# Cntn3 – Contactin-3, Mus musculus

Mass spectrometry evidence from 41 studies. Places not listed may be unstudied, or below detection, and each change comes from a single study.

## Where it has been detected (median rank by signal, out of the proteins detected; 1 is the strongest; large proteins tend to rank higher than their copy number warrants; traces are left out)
- cerebrospinal fluid  #890 of 1900 (3 studies, 490 to 1300)
- blood plasma  #1700 of 2400 (1 study)
- cortical neurons  #3300 of 8600 (1 study)
- striatum  #3300 of 7200 (4 studies, 2700 to 3800)
- cerebral cortex  #3300 of 6700 (4 studies, 2500 to 4600)
- hippocampus  #3300 of 6500 (9 studies, middle half 3200 to 4300)
- prefrontal cortex  #3200 of 6200 (1 study)
- brain  #3900 of 7200 (10 studies, middle half 3400 to 4800)
- hypothalamus  #4000 of 7100 (3 studies, 4000 to 4300)
- blood myeloid cells  #3900 of 6000 (1 study)
- thalamus  #4800 of 8800 (1 study)
- hippocampal neurons  #4900 of 8000 (1 study)
- primary neurons  #5900 of 9200 (1 study)

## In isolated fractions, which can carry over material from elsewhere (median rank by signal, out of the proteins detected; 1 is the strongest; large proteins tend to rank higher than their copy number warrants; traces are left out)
- brain, membranes  #1100 of 3900 (1 study)
- cerebral cortex, synaptoneurosomes  #2000 of 8600 (1 study)
- cerebral cortex, synaptosomes  #2100 of 8100 (1 study)
- hippocampus, synaptosomes  #2300 of 8100 (1 study)

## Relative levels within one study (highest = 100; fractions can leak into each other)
- frontal cortex 100, olfactory bulb 99, striatum 85, tectum 74, down to cerebellum 20

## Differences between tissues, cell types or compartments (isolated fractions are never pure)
- cerebellum vs frontal cortex [Mus musculus]: 5x lower (n=8)
- kidney vs brain [Mus musculus]: 2.9x lower (n=2)
- liver vs brain [Mus musculus]: 3.1x lower (n=2)